NRG1 (Transcriptional regulator NRG1) in Saccharomyces cerevisiae [Q03125]

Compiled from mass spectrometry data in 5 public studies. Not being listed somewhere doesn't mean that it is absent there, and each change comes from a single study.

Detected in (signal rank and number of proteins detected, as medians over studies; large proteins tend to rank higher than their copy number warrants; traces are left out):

- cultured cells: rank 2500 of 4200 (1 study)

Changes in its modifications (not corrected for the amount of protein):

- S108 phosphorylation (Q03125): rapamycin for 1 h vs untreated, in npr1 deletion cells — Saccharomyces cerevisiae cells grown in synthetic dextrose complete medium — 1.7x higher (n=3)
- S111 phosphorylation (Q03125): rapamycin for 1 h vs untreated, in npr1 deletion cells — Saccharomyces cerevisiae cells grown in synthetic dextrose complete medium — 1.9x higher (n=3)
- S163 phosphorylation (Q03125): rapamycin for 1 h vs untreated, in npr1 deletion cells — Saccharomyces cerevisiae cells grown in synthetic dextrose complete medium — 2.2x higher (n=3)
- S163 phosphorylation (Q03125): PKA inhibitor vs untreated, in exponential growth — Saccharomyces cerevisiae cells grown in SD medium — 2x higher (n=3)
- S163 phosphorylation (Q03125): 8 days of starvation vs exponential growth, both untreated — Saccharomyces cerevisiae cells grown in SD medium — 1.6x lower (n=3)
- S163 phosphorylation (Q03125): starvation vs exponential growth — Saccharomyces cerevisiae BY4741 cells — 1.9x lower (n=2)
- S98 phosphorylation (Q03125): rapamycin for 1 h vs untreated, in npr1 deletion cells — Saccharomyces cerevisiae cells grown in synthetic dextrose complete medium — 2.5x higher (n=3)
- T89 phosphorylation (Q03125): rim15 deletion vs wild type, both treated with rapamycin for 1 h — Saccharomyces cerevisiae cells grown in synthetic dextrose complete medium — 2.5x lower (n=3)
- T89 phosphorylation (Q03125): rapamycin for 1 h vs untreated, in npr1 deletion cells — Saccharomyces cerevisiae cells grown in synthetic dextrose complete medium — 3.4x higher (n=3)
- T89 phosphorylation (Q03125): nitrogen starvation vs exponential growth, wild type — Saccharomyces cerevisiae wild-type cells grown in synthetic dextrose complete medium — 2.2x lower (n=6)
- T94 phosphorylation (Q03125): rapamycin for 1 h vs untreated, in npr1 deletion cells — Saccharomyces cerevisiae cells grown in synthetic dextrose complete medium — 12x higher (n=3)
- T94 phosphorylation (Q03125): nitrogen starvation vs exponential growth, wild type — Saccharomyces cerevisiae wild-type cells grown in synthetic dextrose complete medium — 1.9x higher (n=6)